Haloferax volcanii map, methionine aminopeptidase [HVO_2600]

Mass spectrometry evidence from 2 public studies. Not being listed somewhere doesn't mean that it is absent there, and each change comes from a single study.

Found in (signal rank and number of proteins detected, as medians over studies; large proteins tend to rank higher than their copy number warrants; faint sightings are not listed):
cultured cells  #540 of 2200 (1 study)

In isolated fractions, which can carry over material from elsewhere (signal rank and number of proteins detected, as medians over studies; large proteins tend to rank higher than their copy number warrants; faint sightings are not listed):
cultured cells, soluble fraction  #210 of 2200 (1 study)
cultured cells, membranes  #420 of 2200 (1 study)